## Low-molecular-weight protein fraction of Blautia producta grown in YCFA medium

Blautia producta is an anaerobic gut bacterium of the Lachnospiraceae that is thought to help resist colonisation by pathogens and to dampen gut inflammation. Cells from an exponential-phase culture in YCFA medium were lysed by freeze-thawing. Larger proteins were then removed by acetonitrile precipitation, leaving the soluble low-molecular-weight proteome, which was digested with trypsin and analysed by LC-MS/MS. This approach was designed to find small proteins, including those encoded by short open reading frames (100 amino acids or fewer) that standard genome annotations often miss.

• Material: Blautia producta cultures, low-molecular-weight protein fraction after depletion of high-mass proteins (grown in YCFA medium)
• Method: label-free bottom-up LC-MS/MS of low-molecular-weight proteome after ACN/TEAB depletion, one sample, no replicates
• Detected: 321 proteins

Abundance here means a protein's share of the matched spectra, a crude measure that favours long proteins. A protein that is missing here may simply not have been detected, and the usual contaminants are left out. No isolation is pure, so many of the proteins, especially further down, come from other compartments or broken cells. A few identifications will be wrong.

cspLA (Cold shock-like protein CspLA): 8%; hup_2 (DNA-binding protein HU): 6.3%; infA (Translation initiation factor IF-1): 3.1%; E5259_01610 (HPr family phosphocarrier protein): 3.1%; BLCOC_11640 (HPr domain-containing protein): 2.8%; rpmC (Large ribosomal subunit protein uL29): 1.6%; E5259_20805 (DUF1858 domain-containing protein): 1.2%; BLCOC_09320 (Uncharacterized protein): 1.1%; BLCOC_49960 (V/A-type H+-transporting ATPase subunit G/H): 1.1%; BLCOC_11660 (UPF0297 protein BLCOC_11660): 1.1%; E5259_25730 (Uncharacterized protein): 1%; gatC (Aspartyl/glutamyl-tRNA(Asn/Gln) amidotransferase subunit C): 1%; BLCOC_00030 (Ribosome-associated protein): 0.92%; rbr3A (Reverse rubrerythrin-1): 0.89%; E5259_15200 (phosphoenolpyruvate carboxykinase (ATP)): 0.84%; adk (Adenylate kinase): 0.79%; BLCOC_11680 (DUF1292 domain-containing protein): 0.73%; fba_4 (Fructose-bisphosphate aldolase): 0.7%; purE (N5-carboxyaminoimidazole ribonucleotide mutase): 0.68%.
BLCOC_35250 (Bacteriohemerythrin): 0.68%; E5259_28015 (WxL domain-containing protein): 0.68%; BLCOC_05800 (Nucleoid-associated protein BLCOC_05800): 0.68%; E5259_25700 (Uncharacterized protein): 0.62%; appA (Oligopeptide-binding protein AppA): 0.6%; appA_1 (Oligopeptide-binding protein AppA): 0.6%; ftn (Ferritin): 0.6%; iscU (Iron-sulfur cluster assembly scaffold protein IscU): 0.6%; E5259_13915 (Iron-containing alcohol dehydrogenase): 0.54%; rplL (Large ribosomal subunit protein bL12): 0.54%; trxA_1 (Thioredoxin): 0.54%; BLCOC_33160 (RNA-binding protein): 0.52%; E5259_10085 (Hpt domain-containing protein): 0.52%; rpsP (Small ribosomal subunit protein bS16): 0.49%; gsiB_2 (Glutathione-binding protein GsiB): 0.49%; ppdK (Pyruvate, phosphate dikinase): 0.49%; fhs (Formate--tetrahydrofolate ligase): 0.49%; pflB (Formate acetyltransferase): 0.49%; ytrA_3 (HTH-type transcriptional repressor YtrA): 0.46%.
BLCOC_38000 (DUF6673 domain-containing protein): 0.46%; E5259_19805 (Copper-exporting P-type ATPase): 0.46%; E5259_25005 (Uncharacterized protein): 0.46%; E5259_23765 (Transcriptional regulator): 0.46%; ttdA_1 (L(+)-tartrate dehydratase subunit alpha): 0.43%; E5259_25515 (Head decoration protein): 0.43%; E5259_25055 (Fe-S-containing hydro-lyase): 0.43%; xseB (Exodeoxyribonuclease 7 small subunit): 0.41%; ppiB (Peptidyl-prolyl cis-trans isomerase): 0.41%; E5259_01605 (PTS fructose transporter subunit IIC): 0.41%; BLCOC_39330 (Pyruvate:ferredoxin oxidoreductase): 0.41%; E5259_25465 (Uncharacterized protein): 0.41%; BLCOC_33170 (DUF8180 domain-containing protein): 0.41%; groS (Co-chaperonin GroES): 0.41%; yjdJ (N-acetyltransferase domain-containing protein): 0.41%; lacE_6 (Lactose-binding protein): 0.38%; E5259_13760 (UPF0291 protein E5259_13760): 0.38%; greA_1 (Transcription elongation factor GreA): 0.38%; BLCOC_51200 (ATPase): 0.38%.
axe2 (Acetylxylan esterase): 0.35%; E5259_25510 (Phage capsid protein): 0.35%; betI (HTH-type transcriptional regulator BetI): 0.35%; E5259_02850 (XRE family transcriptional regulator): 0.33%; E5259_20505 (Meso-diaminopimelate D-dehydrogenase): 0.33%; E5259_06185 (Sugar-binding protein): 0.33%; tal (Probable transaldolase): 0.33%; A0A4P6M0H1 (Uncharacterized protein): 0.33%; pgk (Phosphoglycerate kinase): 0.33%; E5259_25665 (Replication terminator protein): 0.33%; atpD_2 (ATP synthase subunit beta): 0.33%; BLCOC_08690 (DUF4250 domain-containing protein): 0.3%; E5259_22185 (SEC-C domain-containing protein): 0.3%; lutA (Lactate utilization protein A): 0.3%; yqeY (GatB/YqeY domain-containing protein): 0.3%; minD_4 (Carbon monoxide dehydrogenase): 0.3%; rplU (Large ribosomal subunit protein bL21): 0.3%; rpsS (Small ribosomal subunit protein uS19): 0.3%; rpmD (Large ribosomal subunit protein uL30): 0.3%.
purC (Phosphoribosylaminoimidazole-succinocarboxamide synthase): 0.3%; tuf (Elongation factor Tu): 0.3%; groL (Chaperonin GroEL): 0.3%; hit_2 (Protein hit): 0.3%; BLCOC_37660 (Uncharacterized protein): 0.27%; E5259_24765 (XRE family transcriptional regulator): 0.27%; luxS (S-ribosylhomocysteine lyase): 0.27%; rpsO (Small ribosomal subunit protein uS15): 0.27%; BLCOC_35350 (NifU-like protein involved in Fe-S cluster formation): 0.27%; E5259_06505 (Uncharacterized protein): 0.27%; E5259_25440 (YjcQ protein): 0.27%; E5259_25505 (Uncharacterized protein): 0.27%; rpoZ (DNA-directed RNA polymerase subunit omega): 0.27%; E5259_18990 (Rpn family recombination-promoting nuclease/putative transposase): 0.27%; ntpG (V-type sodium ATPase subunit G): 0.27%; fusA_1 (Elongation factor G): 0.27%; metF (Methylenetetrahydrofolate reductase): 0.27%; E5259_15135 (Recombinase family protein): 0.24%; E5259_11180 (Sugar ABC transporter substrate-binding protein): 0.24%.
htpG (Chaperone protein HtpG): 0.24%; gph_3 (Phosphoglycolate phosphatase): 0.24%; E5259_25520 (DUF4355 domain-containing protein): 0.24%; E5259_25550 (Uncharacterized protein): 0.24%; E5259_10665 (UPF0210 protein E5259_10665): 0.24%; BLCOC_37900 (Uncharacterized protein): 0.24%; mgsR (Regulatory protein MgsR): 0.24%; E5259_25695 (RNA polymerase alpha subunit C-terminal domain-containing protein): 0.24%; E5259_20995 (Aldoketomutase): 0.24%; PMF13cell1_03046 (YvlB/LiaX N-terminal domain-containing protein): 0.22%; acsD (Corrinoid/iron-sulfur protein small subunit): 0.22%; BLCOC_50600 (ribonucleoside-diphosphate reductase): 0.22%; BLCOC_38360 (Uncharacterized protein): 0.22%; E5259_00995 (Transposase (putative) YhgA-like domain-containing protein): 0.22%; BLCOC_51010 (NAD-dependent malic enzyme): 0.22%; E5259_07385 (L,D-TPase catalytic domain-containing protein): 0.22%; pduL (Phosphate propanoyltransferase): 0.22%; atpF_2 (V-type ATP synthase subunit F): 0.22%; PMF13cell1_04443 (D-lyxose ketol-isomerase): 0.22%.
tig (Trigger factor): 0.22%; rplJ (Large ribosomal subunit protein uL10): 0.19%; rsfS (Ribosomal silencing factor RsfS): 0.19%; BLCOC_21940 (Uncharacterized protein): 0.19%; E5259_11090 (Efflux RND transporter periplasmic adaptor subunit): 0.19%; E5259_25450 (Phage tail tape measure protein): 0.19%; E5259_09715 (Extracellular solute-binding protein): 0.19%; E5259_25585 (Uncharacterized protein): 0.19%; remA (Putative regulatory protein BLCOC_27150): 0.19%; PMF13cell1_05491 (Molecular chaperone Hsp90): 0.19%; scrK (Carbohydrate kinase): 0.19%; ilvC (Ketol-acid reductoisomerase (NADP(+))): 0.19%; BLCOC_35160 (Nucleoid associated protein NdpA): 0.19%; rps1 (30S ribosomal protein S1): 0.19%; dnaK (Chaperone protein DnaK): 0.19%; rpmA (Large ribosomal subunit protein bL27): 0.19%; tsf (Elongation factor Ts): 0.16%; apt (Adenine phosphoribosyltransferase): 0.16%; ackA (Acetate kinase): 0.16%.
ptsH_1 (Phosphocarrier protein HPr): 0.16%; E5259_25545 (Uncharacterized protein): 0.16%; BLCOC_16380 (Uncharacterized protein): 0.16%; BLCOC_23840 (Thiamine-binding protein domain-containing protein): 0.16%; E5259_20565 (Phosphoribosylaminoimidazolecarboxamide formyltransferase): 0.16%; E5259_05655 (XRE family transcriptional regulator): 0.16%; E5259_08650 (Phage major capsid protein): 0.16%; PMF13cell1_05057 (VOC domain-containing protein): 0.16%; mgsA_3 (Methylglyoxal synthase): 0.16%; tabA_1 (Toxin-antitoxin biofilm protein TabA): 0.16%; metH (Methionine synthase): 0.16%; dppE (Dipeptide-binding protein DppE): 0.16%; E5259_25655 (Uncharacterized protein): 0.16%; E5259_24180 (NlpC/P60 domain-containing protein): 0.16%; E5259_10995 (LPXTG cell wall anchor domain-containing protein): 0.16%; E5259_04805 (MBL fold metallo-hydrolase): 0.16%; E5259_02185 (Cation transporter): 0.16%; PMF13cell1_04159 (Sporulation protein): 0.16%; BLCOC_01440 (Methyltransferase family protein): 0.16%.
BLCOC_31650 (ATPase): 0.16%; tig_1 (peptidylprolyl isomerase): 0.16%; E5259_25750 (Uncharacterized protein): 0.16%; E5259_12215 (Transposase (putative) YhgA-like domain-containing protein): 0.16%; E5259_25065 (FAD-dependent oxidoreductase): 0.16%; macB_8 (Macrolide export ATP-binding/permease protein MacB): 0.16%; E5259_25580 (Uncharacterized protein): 0.14%; gcdC (Glutaconyl-CoA decarboxylase subunit gamma): 0.14%; E5259_10060 (Cyclase): 0.14%; E5259_05595 (Uncharacterized protein): 0.14%; BLCOC_00660 (Signal transducing protein): 0.14%; rpsQ (Small ribosomal subunit protein uS17): 0.14%; E5259_25680 (Uncharacterized protein): 0.14%; atpF_1 (ATP synthase subunit b): 0.14%; BLCOC_23880 (Gas vesicle protein): 0.14%; E5259_05390 (Uncharacterized protein): 0.14%; mltF (Membrane-bound lytic murein transglycosylase F): 0.14%; ylmB (N-formyl-4-amino-5-aminomethyl-2-methylpyrimidine deformylase): 0.14%; E5259_00070 (ABC transporter ATP-binding protein): 0.14%.
tsaE (tRNA threonylcarbamoyladenosine biosynthesis protein TsaE): 0.14%; sigA (RNA polymerase sigma factor SigA): 0.14%; E5259_25075 (Hydrogenase): 0.14%; acsC (Corrinoid/iron-sulfur protein large subunit): 0.14%; dmdB (3-isopropylmalate dehydratase small subunit): 0.14%; purM_1 (Phosphoribosylformylglycinamidine cyclo-ligase): 0.14%; BLCOC_23010 (glutamate formimidoyltransferase): 0.14%; BLCOC_08440 (NlpC/P60 domain-containing protein): 0.14%; BLCOC_02580 (DUF1177 domain-containing protein): 0.14%; hbpA (Heme-binding protein A): 0.14%; E5259_25775 (XRE family transcriptional regulator): 0.14%; rffG (dTDP-glucose 4,6-dehydratase): 0.14%; E5259_17670 (Aspartate dehydrogenase): 0.14%; gdh (Glutamate dehydrogenase): 0.14%; yfcE (Phosphoesterase): 0.14%; hisH (Imidazole glycerol phosphate synthase subunit HisH): 0.14%; BLCOC_22270 (RutC family protein): 0.14%; pnp_2 (Polyribonucleotide nucleotidyltransferase): 0.14%; rplE (Large ribosomal subunit protein uL5): 0.14%.
hhoB_1 (Serine protease HhoB): 0.14%; PMF13cell1_01414 (DUF1002 domain-containing protein): 0.14%; ychF (Ribosome-binding ATPase YchF): 0.14%; E5259_02350 (Uncharacterized protein): 0.14%; E5259_10750 (Ferredoxin): 0.14%; BLCOC_38480 (HTH cro/C1-type domain-containing protein): 0.14%; E5259_04320 (Phosphoesterase): 0.11%; pgi (Glucose-6-phosphate isomerase): 0.11%; ywlF_3 (Sugar phosphate isomerase YwlF): 0.11%; clpP (ATP-dependent Clp protease proteolytic subunit): 0.11%; E5259_22000 (XRE family transcriptional regulator): 0.11%; BLCOC_52260 (HPr family phosphocarrier protein): 0.11%; E5259_13190 (50S ribosomal protein L25): 0.11%; BLCOC_48120 (MazG-like nucleotide pyrophosphohydrolase family protein): 0.11%; trxA_2 (Thioredoxin): 0.11%; rplI (Large ribosomal subunit protein bL9): 0.11%; BLCOC_35240 (Cysteine-rich small domain-containing protein): 0.11%; rplX (Large ribosomal subunit protein uL24): 0.11%; PMF13cell1_05574 (Coenzyme F420:L-glutamate ligase-like domain-containing protein): 0.11%.
ispF (2-C-methyl-D-erythritol 2,4-cyclodiphosphate synthase): 0.11%; BLCOC_20880 (DUF1292 domain-containing protein): 0.11%; BLCOC_13120 (Trp operon repressor family): 0.11%; rplC (Large ribosomal subunit protein uL3): 0.11%; E5259_25715 (Uncharacterized protein): 0.11%; E5259_17265 (J domain-containing protein): 0.11%; E5259_08545 (DUF2815 family protein): 0.11%; E5259_08750 (MurNAc-LAA domain-containing protein): 0.11%; E5259_11985 (Cytosol non-specific dipeptidase): 0.11%; gltB_2 (Ferredoxin-dependent glutamate synthase 1): 0.11%; BLCOC_35940 (Flavodoxin-like domain-containing protein): 0.11%; salA (Iron-sulfur cluster carrier protein): 0.11%; BLCOC_12260 (TelA-like protein): 0.11%; BLCOC_15530 (Uncharacterized protein): 0.11%; rpsD (Small ribosomal subunit protein uS4): 0.11%; rbr (Rubrerythrin): 0.11%; E5259_27500 (Alpha/beta fold hydrolase): 0.11%; E5259_25020 (Uncharacterized protein): 0.11%; E5259_23305 (Glutamine synthetase type III): 0.11%.
E5259_05600 (CD1375-like domain-containing protein): 0.11%; E5259_13950 (Uncharacterized protein): 0.11%; BLCOC_27470 (Dihydroorotate dehydrogenase B (NAD(+)), electron transfer subunit): 0.11%; pyrB (Aspartate carbamoyltransferase): 0.11%; trxA (Thioredoxin): 0.11%; pccB (Propionyl-CoA carboxylase beta chain): 0.11%; ntpA (V-type ATP synthase alpha chain): 0.11%; thrZ (Threonine--tRNA ligase): 0.11%; A0A4P6M0J2 (Putative metallo-hydrolase): 0.11%; BLCOC_41260 (HTH cro/C1-type domain-containing protein): 0.11%; cobQ_1 (Lipid II isoglutaminyl synthase (glutamine-hydrolyzing) subunit GatD): 0.11%; ureG (Urease accessory protein UreG): 0.11%; gap (Glyceraldehyde-3-phosphate dehydrogenase): 0.11%; BLCOC_42950 (Methyl-galactoside transport system permease protein): 0.11%; ntpB_1 (V-type ATP synthase beta chain): 0.11%; rimM (Ribosome maturation factor RimM): 0.11%; BLCOC_38350 (DUF2800 domain-containing protein): 0.11%; BLCOC_51760 (PpiC domain-containing protein): 0.081%; E5259_08490 (Uncharacterized protein): 0.081%.
PMF13cell1_01632 (DUF2284 domain-containing protein): 0.081%; metG_1 (Methionine--tRNA ligase): 0.081%; PMF13cell1_02576 (HPr domain-containing protein): 0.081%; glyQS (Glycine--tRNA ligase): 0.081%; PMF13cell1_04283 (CO-methylating acetyl-CoA synthase): 0.081%; PMF13cell1_05216 (ABC3 transporter permease C-terminal domain-containing protein): 0.081%; rplQ (Large ribosomal subunit protein bL17): 0.081%; yabJ_1 (2-iminobutanoate/2-iminopropanoate deaminase): 0.081%; E5259_06670 (Metal-sensing transcriptional repressor): 0.081%; gyrA_1 (DNA gyrase subunit A): 0.081%; E5259_18650 (XRE family transcriptional regulator): 0.081%; rpsB (Small ribosomal subunit protein uS2): 0.081%; fabF (3-oxoacyl-[acyl-carrier-protein] synthase 2): 0.081%; hisE (Phosphoribosyl-ATP pyrophosphatase): 0.081%; atpE_3 (V-type proton ATPase subunit E): 0.081%; khpA (RNA-binding protein KhpA): 0.081%; BLCOC_18540 (Membrane associated rhomboid family serine protease): 0.081%; yajC (Sec translocon accessory complex subunit YajC): 0.081%; BLCOC_29540 (Ribosomal processing cysteine protease Prp): 0.081%.
BLCOC_12320 (HD/PDEase domain-containing protein): 0.081%; BLCOC_20700 (YlxR domain-containing protein): 0.081%; E5259_24280 (2Fe-2S iron-sulfur cluster binding domain-containing protein): 0.081%; rpoA (DNA-directed RNA polymerase subunit alpha): 0.081%; BLCOC_04480 (3-isopropylmalate dehydrogenase): 0.081%; E5259_08725 (Uncharacterized protein): 0.081%; E5259_28415 (O-acetylhomoserine aminocarboxypropyltransferase/cysteine synthase): 0.081%; E5259_26505 (Cysteine hydrolase): 0.081%; E5259_25770 (XRE family transcriptional regulator): 0.081%; E5259_25675 (Uncharacterized protein): 0.081%; E5259_24990 (Uncharacterized protein): 0.081%; ureA_2 (Urease subunit gamma): 0.081%; yknY_5 (Putative ABC transporter ATP-binding protein YknY): 0.081%; gltX (Glutamate--tRNA ligase): 0.081%; PMF13cell1_04188 (Methylmalonyl-CoA carboxyltransferase 5S subunit): 0.081%; E5259_20270 (Uncharacterized protein): 0.081%; E5259_15205 (Threonine synthase): 0.081%; nusB (Transcription antitermination protein NusB): 0.081%; E5259_07420 (MurNAc-LAA domain-containing protein): 0.081%.
E5259_05400 (DNA-binding protein): 0.081%; E5259_03465 (Barstar (barnase inhibitor) domain-containing protein): 0.081%; E5259_02325 (DUF4367 domain-containing protein): 0.081%; toxA_2 (Toxin A): 0.081%; puuR_2 (Transcriptional regulator): 0.081%; cooS1_2 (Carbon monoxide dehydrogenase): 0.081%; brpA (Biofilm regulatory protein A): 0.081%; rpsE (Small ribosomal subunit protein uS5): 0.081%; yitJ (Bifunctional homocysteine S-methyltransferase/5,10-methylenetetrahydrofolate reductase): 0.081%; yeiR_1 (Zinc-binding GTPase YeiR): 0.081%; PMF13cell1_01025 (Metallo-beta-lactamase domain-containing protein): 0.081%; lysS (Lysine--tRNA ligase): 0.081%; pyrC_1 (Amidohydrolase): 0.081%; folD (Bifunctional protein FolD): 0.081%; E5259_20480 (Amidophosphoribosyltransferase): 0.081%; E5259_20560 (NAD(P)-dependent alcohol dehydrogenase): 0.081%; E5259_20735 (Phosphoglucomutase): 0.081%; E5259_22610 (BMP family ABC transporter substrate-binding protein): 0.081%; frr (Ribosome-recycling factor): 0.081%.
lnpD (UDP-glucose 4-epimerase): 0.081%; def1 (Peptide deformylase): 0.081%; BLCOC_38340 (Uncharacterized protein): 0.081%; BLCOC_35360 (GGGtGRT protein): 0.081%; BLCOC_28240 (Twitching motility protein PilT): 0.081%; BLCOC_14210 (Hydrolase of the HAD superfamily): 0.081%; citD (Citrate lyase acyl carrier protein): 0.081%; rpsH (Small ribosomal subunit protein uS8): 0.081%; rpsJ (Small ribosomal subunit protein uS10): 0.081%; BLCOC_07560 (4Fe-4S ferredoxin-type domain-containing protein): 0.081%; BLCOC_18760 (PDZ domain-containing protein): 0.081%; rpmI (Large ribosomal subunit protein bL35): 0.081%; purA (Adenylosuccinate synthetase): 0.081%; rplK (Large ribosomal subunit protein uL11): 0.081%; E5259_25995 (Helix-turn-helix domain-containing protein): 0.081%; E5259_25660 (Uncharacterized protein): 0.081%; BLCOC_52930 (HTH cro/C1-type domain-containing protein): 0.081%.

Small, highly expressed proteins dominate the top of the list: the cold shock protein CspLA, the nucleoid protein HU, translation initiation factor IF-1, HPr phosphocarrier proteins and the small large-subunit ribosomal protein uL29. Some much larger enzymes are also detected, including pyruvate, phosphate dikinase and formate acetyltransferase, so the depletion of large proteins was incomplete. Values are shares of spectra within this fraction, not amounts, and because the fraction favours small proteins, their ranks here do not reflect their abundance in whole cells.